**Proteins in untreated human SW48 colorectal carcinoma cells (rows 1–225 of 3375)**

SW48 is a microsatellite-unstable human colorectal carcinoma cell line that is wild-type for KRAS and BRAF. Cells grown near confluence received vehicle (0.1% DMSO) for 2 hours and were lysed whole. Label-free mass spectrometry measured their proteins as the untreated reference for a drug-combination study.

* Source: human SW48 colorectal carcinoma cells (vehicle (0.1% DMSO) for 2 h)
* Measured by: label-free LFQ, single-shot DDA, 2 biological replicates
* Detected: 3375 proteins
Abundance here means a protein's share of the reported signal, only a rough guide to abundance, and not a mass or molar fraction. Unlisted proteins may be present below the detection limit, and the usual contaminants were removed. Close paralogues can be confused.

| Rank | Gene name | Name | Share (%) |
| --- | --- | --- | --- |
| 1 | ACTB | Actin, cytoplasmic 1 | 3.1 |
| 2 | PKM | Pyruvate kinase PKM | 2.9 |
| 3 | GAPDH | Glyceraldehyde-3-phosphate dehydrogenase | 1.4 |
| 4 | KRT8 | Keratin, type II cytoskeletal 8 | 1.3 |
| 5 | HSP90AB1 | Heat shock protein HSP 90-beta | 1.2 |
| 6 | HSPA8 | Heat shock cognate 71 kDa protein | 1.2 |
| 7 | PRDX1 | Peroxiredoxin-1 | 1.2 |
| 8 | ENO1 | Alpha-enolase | 1.1 |
| 9 | LMNA | Prelamin-A/C | 1.1 |
| 10 | ANXA2/ANXA2P2 | Annexin A2 | 1 |
| 11 | TUBA1B | Tubulin alpha-1B chain | 1 |
| 12 | PPIA | Peptidyl-prolyl cis-trans isomerase A | 1 |
| 13 | EEF1A1/EEF1A1P5 | Elongation factor 1-alpha 1 | 0.9 |
| 14 | ACTN4 | Alpha-actinin-4 | 0.88 |
| 15 | TUBB4B | Tubulin beta-4B chain | 0.82 |
| 16 | AHNAK | Neuroblast differentiation-associated protein AHNAK | 0.82 |
| 17 | HSPA5 | Endoplasmic reticulum chaperone BiP | 0.79 |
| 18 | H2BC9/H2BC18 | Histone H2B type 1-H | 0.74 |
| 19 | HNRNPA2B1 | Heterogeneous nuclear ribonucleoproteins A2/B1 | 0.7 |
| 20 | H2AC14/H2AC12/H2AJ/… | Histone H2A type 1-J | 0.7 |
| 21 | TPI1 | Triosephosphate isomerase | 0.67 |
| 22 | HSPD1 | 60 kDa heat shock protein, mitochondrial | 0.67 |
| 23 | ALDOA | Fructose-bisphosphate aldolase A | 0.65 |
| 24 | ANXA1 | Annexin A1 | 0.64 |
| 25 | PDIA3 | Protein disulfide-isomerase A3 | 0.62 |
| 26 | EEF2 | Elongation factor 2 | 0.61 |
| 27 | MYH9 | Myosin-9 | 0.6 |
| 28 | HSP90AA1 | Heat shock protein HSP 90-alpha | 0.6 |
| 29 | GSTP1 | Glutathione S-transferase P | 0.55 |
| 30 | MDH2 | Malate dehydrogenase, mitochondrial | 0.53 |
| 31 | KRT18 | Keratin, type I cytoskeletal 18 | 0.52 |
| 32 | HNRNPK | Heterogeneous nuclear ribonucleoprotein K | 0.48 |
| 33 | NCL | Nucleolin | 0.48 |
| 34 | CFL1 | Cofilin-1 | 0.47 |
| 35 | LDHA | L-lactate dehydrogenase A chain | 0.46 |
| 36 | FLNA | Filamin-A | 0.44 |
| 37 | SERPINB5 | Serpin B5 | 0.43 |
| 38 | P4HB | Protein disulfide-isomerase | 0.41 |
| 39 | NME2 | Nucleoside diphosphate kinase B | 0.41 |
| 40 | HNRNPA1 | Heterogeneous nuclear ribonucleoprotein A1 | 0.4 |
| 41 | HMGB1 | High mobility group protein B1 | 0.39 |
| 42 | NPM1 | Nucleophosmin | 0.38 |
| 43 | CLTC | Clathrin heavy chain 1 | 0.37 |
| 44 | LDHB | L-lactate dehydrogenase B chain | 0.37 |
| 45 | PLEC | Plectin | 0.36 |
| 46 | CALM3/CALM2/CALM1 | Calmodulin-3 | 0.36 |
| 47 | H4C1 | Histone H4 | 0.35 |
| 48 | UBA1 | Ubiquitin-like modifier-activating enzyme 1 | 0.35 |
| 49 | PGK1 | Phosphoglycerate kinase 1 | 0.34 |
| 50 | KRT19 | Keratin, type I cytoskeletal 19 | 0.33 |
| 51 | HSPA9 | Stress-70 protein, mitochondrial | 0.31 |
| 52 | PFN1 | Profilin-1 | 0.31 |
| 53 | SFN | 14-3-3 protein sigma | 0.31 |
| 54 | CALR | Calreticulin | 0.31 |
| 55 | EIF4A1 | Eukaryotic initiation factor 4A-I | 0.3 |
| 56 | YWHAZ | 14-3-3 protein zeta/delta | 0.3 |
| 57 | HNRNPU | Heterogeneous nuclear ribonucleoprotein U | 0.29 |
| 58 | ATP5F1B | ATP synthase F(1) complex subunit beta, mitochondrial | 0.29 |
| 59 | HSPA1B/HSPA1A | Heat shock 70 kDa protein 1B | 0.28 |
| 60 | PDIA4 | Protein disulfide-isomerase A4 | 0.28 |
| 61 | EIF5A/EIF5AL1 | Eukaryotic translation initiation factor 5A-1 | 0.27 |
| 62 | RPL4 | Large ribosomal subunit protein uL4 | 0.27 |
| 63 | CLIC1 | Chloride intracellular channel protein 1 | 0.27 |
| 64 | HSP90B1 | Endoplasmin | 0.26 |
| 65 | ATP5F1A | ATP synthase F(1) complex subunit alpha, mitochondrial | 0.25 |
| 66 | FASN | Fatty acid synthase | 0.25 |
| 67 | HNRNPM | Heterogeneous nuclear ribonucleoprotein M | 0.25 |
| 68 | PA2G4 | Proliferation-associated protein 2G4 | 0.25 |
| 69 | YWHAE | 14-3-3 protein epsilon | 0.25 |
| 70 | HNRNPH1 | Heterogeneous nuclear ribonucleoprotein H | 0.24 |
| 71 | TXN | Thioredoxin | 0.24 |
| 72 | HSPE1 | 10 kDa heat shock protein, mitochondrial | 0.24 |
| 73 | PPIB | Peptidyl-prolyl cis-trans isomerase B | 0.24 |
| 74 | LGALS3 | Galectin-3 | 0.22 |
| 75 | RAN | GTP-binding nuclear protein Ran | 0.22 |
| 76 | LMNB1 | Lamin-B1 | 0.22 |
| 77 | HNRNPC | Heterogeneous nuclear ribonucleoproteins C1/C2 | 0.21 |
| 78 | RPL6 | Large ribosomal subunit protein eL6 | 0.21 |
| 79 | HNRNPA3 | Heterogeneous nuclear ribonucleoprotein A3 | 0.21 |
| 80 | RPSA | Small ribosomal subunit protein uS2 | 0.21 |
| 81 | RPLP2 | Large ribosomal subunit protein P2 | 0.2 |
| 82 | EEF1G | Elongation factor 1-gamma | 0.2 |
| 83 | RACK1 | Small ribosomal subunit protein RACK1 | 0.2 |
| 84 | CD36 | Platelet glycoprotein 4 | 0.2 |
| 85 | SFPQ | Splicing factor, proline- and glutamine-rich | 0.2 |
| 86 | PPA1 | Inorganic pyrophosphatase | 0.2 |
| 87 | RPL5 | Large ribosomal subunit protein uL18 | 0.2 |
| 88 | ILF3 | Interleukin enhancer-binding factor 3 | 0.2 |
| 89 | ACTA1/ACTC1 | Actin, alpha skeletal muscle | 0.19 |
| 90 | HNRNPD | Heterogeneous nuclear ribonucleoprotein D0 | 0.19 |
| 91 | XRCC5 | X-ray repair cross-complementing protein 5 | 0.19 |
| 92 | RPL7A | Large ribosomal subunit protein eL8 | 0.19 |
| 93 | TMSB10 | Thymosin beta-10 | 0.19 |
| 94 | CPOX | Oxygen-dependent coproporphyrinogen-III oxidase, mitochondrial | 0.19 |
| 95 | XRCC6 | X-ray repair cross-complementing protein 6 | 0.19 |
| 96 | RPL7 | Large ribosomal subunit protein uL30 | 0.19 |
| 97 | RPS8 | Small ribosomal subunit protein eS8 | 0.18 |
| 98 | TKT | Transketolase | 0.18 |
| 99 | SOD1 | Superoxide dismutase [Cu-Zn] | 0.18 |
| 100 | CCT2 | T-complex protein 1 subunit beta | 0.18 |
| 101 | YBX1 | Y-box-binding protein 1 | 0.18 |
| 102 | PABPC1 | Polyadenylate-binding protein 1 | 0.18 |
| 103 | RPS3A | Small ribosomal subunit protein eS1 | 0.17 |
| 104 | TUBB | Tubulin beta chain | 0.17 |
| 105 | CCT8 | T-complex protein 1 subunit theta | 0.17 |
| 106 | FLNB | Filamin-B | 0.17 |
| 107 | TPM3 | Tropomyosin alpha-3 chain | 0.17 |
| 108 | TPM4 | Tropomyosin alpha-4 chain | 0.17 |
| 109 | PCBP1 | Poly(rC)-binding protein 1 | 0.17 |
| 110 | CSE1L | Exportin-2 | 0.17 |
| 111 | EZR | Ezrin | 0.17 |
| 112 | H2BC17/H2BC3/H2BC26/… | Histone H2B type 1-O | 0.17 |
| 113 | CCT3 | T-complex protein 1 subunit gamma | 0.17 |
| 114 | PGAM1 | Phosphoglycerate mutase 1 | 0.17 |
| 115 | RPL12 | Large ribosomal subunit protein uL11 | 0.17 |
| 116 | RPL3 | Large ribosomal subunit protein uL3 | 0.16 |
| 117 | HSPA4 | Heat shock 70 kDa protein 4 | 0.16 |
| 118 | PRKDC | DNA-dependent protein kinase catalytic subunit | 0.16 |
| 119 | MTHFD1 | C-1-tetrahydrofolate synthase, cytoplasmic | 0.16 |
| 120 | LRPPRC | Leucine-rich PPR motif-containing protein, mitochondrial | 0.16 |
| 121 | VCP | Transitional endoplasmic reticulum ATPase | 0.15 |
| 122 | PRDX6 | Peroxiredoxin-6 | 0.15 |
| 123 | HNRNPL | Heterogeneous nuclear ribonucleoprotein L | 0.15 |
| 124 | PEBP1 | Phosphatidylethanolamine-binding protein 1 | 0.15 |
| 125 | STIP1 | Stress-induced-phosphoprotein 1 | 0.15 |
| 126 | EPRS1 | Bifunctional glutamate/proline--tRNA ligase | 0.15 |
| 127 | SET | Protein SET | 0.15 |
| 128 | TMSB4X | Thymosin beta-4 | 0.15 |
| 129 | DYNC1H1 | Cytoplasmic dynein 1 heavy chain 1 | 0.15 |
| 130 | DHX9 | ATP-dependent RNA helicase A | 0.15 |
| 131 | RPL18 | Large ribosomal subunit protein eL18 | 0.14 |
| 132 | TUFM | Elongation factor Tu, mitochondrial | 0.14 |
| 133 | S100A6 | Protein S100-A6 | 0.14 |
| 134 | RPS12 | Small ribosomal subunit protein eS12 | 0.14 |
| 135 | PTMA | Prothymosin alpha | 0.14 |
| 136 | PRDX3 | Thioredoxin-dependent peroxide reductase, mitochondrial | 0.14 |
| 137 | RPS3 | Small ribosomal subunit protein uS3 | 0.13 |
| 138 | CCT5 | T-complex protein 1 subunit epsilon | 0.13 |
| 139 | VDAC2 | Non-selective voltage-gated ion channel VDAC2 | 0.13 |
| 140 | SLC3A2 | Amino acid transporter heavy chain SLC3A2 | 0.13 |
| 141 | H1-2 | Histone H1.2 | 0.13 |
| 142 | AHCY | Adenosylhomocysteinase | 0.13 |
| 143 | TCP1 | T-complex protein 1 subunit alpha | 0.13 |
| 144 | GOT2 | Aspartate aminotransferase, mitochondrial | 0.13 |
| 145 | GPI | Glucose-6-phosphate isomerase | 0.13 |
| 146 | DDX5 | Probable ATP-dependent RNA helicase DDX5 | 0.13 |
| 147 | PTBP1 | Polypyrimidine tract-binding protein 1 | 0.13 |
| 148 | GDI2 | Rab GDP dissociation inhibitor beta | 0.13 |
| 149 | RPLP0/RPLP0P6 | Large ribosomal subunit protein uL10 | 0.13 |
| 150 | RPL13 | Large ribosomal subunit protein eL13 | 0.13 |
| 151 | CCT4 | T-complex protein 1 subunit delta | 0.13 |
| 152 | FABP5 | Fatty acid-binding protein 5 | 0.13 |
| 153 | SND1 | Staphylococcal nuclease domain-containing protein 1 | 0.12 |
| 154 | TALDO1 | Transaldolase | 0.12 |
| 155 | RPS4X | Small ribosomal subunit protein eS4, X isoform | 0.12 |
| 156 | YWHAQ | 14-3-3 protein theta | 0.12 |
| 157 | KHSRP | Far upstream element-binding protein 2 | 0.12 |
| 158 | RPL15 | Large ribosomal subunit protein eL15 | 0.12 |
| 159 | RPL27 | Large ribosomal subunit protein eL27 | 0.12 |
| 160 | RPS2 | Small ribosomal subunit protein uS5 | 0.12 |
| 161 | VDAC1 | Non-selective voltage-gated ion channel VDAC1 | 0.12 |
| 162 | RPS9 | Small ribosomal subunit protein uS4 | 0.12 |
| 163 | RPL10A | Large ribosomal subunit protein uL1 | 0.12 |
| 164 | PARP1 | Poly [ADP-ribose] polymerase 1 | 0.12 |
| 165 | UGDH | UDP-glucose 6-dehydrogenase | 0.12 |
| 166 | PCNA | Proliferating cell nuclear antigen | 0.11 |
| 167 | HNRNPF | Heterogeneous nuclear ribonucleoprotein F | 0.11 |
| 168 | CCT6A | T-complex protein 1 subunit zeta | 0.11 |
| 169 | WDR1 | WD repeat-containing protein 1 | 0.11 |
| 170 | CCT7 | T-complex protein 1 subunit eta | 0.11 |
| 171 | HMGB2 | High mobility group protein B2 | 0.11 |
| 172 | DSP | Desmoplakin | 0.11 |
| 173 | FUS | RNA-binding protein FUS | 0.11 |
| 174 | NONO | Non-POU domain-containing octamer-binding protein | 0.11 |
| 175 | IMPDH2 | Inosine-5'-monophosphate dehydrogenase 2 | 0.11 |
| 176 | PARK7 | Parkinson disease protein 7 | 0.11 |
| 177 | DDX39A | ATP-dependent RNA helicase DDX39A | 0.11 |
| 178 | PSAT1 | Phosphoserine aminotransferase | 0.1 |
| 179 | RPS27A/UBA52/UBB/… | Ubiquitin-ribosomal protein eS31 fusion protein | 0.1 |
| 180 | MATR3 | Matrin-3 | 0.1 |
| 181 | IDH1 | Isocitrate dehydrogenase [NADP] cytoplasmic | 0.1 |
| 182 | ACAT1 | Acetyl-CoA acetyltransferase, mitochondrial | 0.1 |
| 183 | HDGF | Hepatoma-derived growth factor | 0.1 |
| 184 | ATIC | Bifunctional purine biosynthesis protein ATIC | 0.1 |
| 185 | MDH1 | Malate dehydrogenase, cytoplasmic | 0.1 |
| 186 | RPS19 | Small ribosomal subunit protein eS19 | 0.1 |
| 187 | EEF1D | Elongation factor 1-delta | 0.1 |
| 188 | FSCN1 | Fascin | 0.1 |
| 189 | DDX17 | Probable ATP-dependent RNA helicase DDX17 | 0.1 |
| 190 | PSMA1 | Proteasome subunit alpha type-1 | 0.1 |
| 191 | H3C1/H3-4/H3-3A/… | Histone H3.1 | 0.1 |
| 192 | TXNDC5 | Thioredoxin domain-containing protein 5 | 0.099 |
| 193 | S100A10 | Protein S100-A10 | 0.099 |
| 194 | RPL17 | Large ribosomal subunit protein uL22 | 0.098 |
| 195 | TRIM28 | Transcription intermediary factor 1-beta | 0.097 |
| 196 | CS | Citrate synthase, mitochondrial | 0.096 |
| 197 | EEF1B2 | Elongation factor 1-beta | 0.095 |
| 198 | MYL6 | Myosin light polypeptide 6 | 0.095 |
| 199 | EIF4G1 | Eukaryotic translation initiation factor 4 gamma 1 | 0.094 |
| 200 | YWHAB | 14-3-3 protein beta/alpha | 0.093 |
| 201 | CBR1 | Carbonyl reductase [NADPH] 1 | 0.093 |
| 202 | RPL32 | Large ribosomal subunit protein eL32 | 0.093 |
| 203 | PHB2 | Prohibitin-2 | 0.092 |
| 204 | PSMD2 | 26S proteasome non-ATPase regulatory subunit 2 | 0.092 |
| 205 | ALDH2 | Aldehyde dehydrogenase, mitochondrial | 0.091 |
| 206 | ARHGDIA | Rho GDP-dissociation inhibitor 1 | 0.09 |
| 207 | PRDX2 | Peroxiredoxin-2 | 0.089 |
| 208 | HNRNPA0 | Heterogeneous nuclear ribonucleoprotein A0 | 0.088 |
| 209 | HNRNPR | Heterogeneous nuclear ribonucleoprotein R | 0.088 |
| 210 | HINT1 | Adenosine 5'-monophosphoramidase HINT1 | 0.088 |
| 211 | KPNB1 | Importin subunit beta-1 | 0.087 |
| 212 | RPS20 | Small ribosomal subunit protein uS10 | 0.087 |
| 213 | RCC2 | Protein RCC2 | 0.087 |
| 214 | SRSF3 | Serine/arginine-rich splicing factor 3 | 0.087 |
| 215 | RPS21 | Small ribosomal subunit protein eS21 | 0.086 |
| 216 | IQGAP1 | Ras GTPase-activating-like protein IQGAP1 | 0.086 |
| 217 | GFPT1 | Glutamine--fructose-6-phosphate aminotransferase [isomerizing] 1 | 0.086 |
| 218 | SLC25A6 | ADP/ATP translocase 3 | 0.086 |
| 219 | RPS18 | Small ribosomal subunit protein uS13 | 0.086 |
| 220 | SHMT2 | Serine hydroxymethyltransferase, mitochondrial | 0.085 |
| 221 | SUPT16H | FACT complex subunit SPT16 | 0.085 |
| 222 | RPS13 | Small ribosomal subunit protein uS15 | 0.085 |
| 223 | DDB1 | DNA damage-binding protein 1 | 0.085 |
| 224 | LMNB2 | Lamin-B2 | 0.084 |
| 225 | TLN1 | Talin-1 | 0.084 |

Pyruvate kinase PKM ranks almost level with actin here, above GAPDH and the HSP90 chaperones. Lamin A/C, annexins A1 and A2, AHNAK, glutathione S-transferase P (GSTP1) and serpin B5 are also among the more abundant proteins.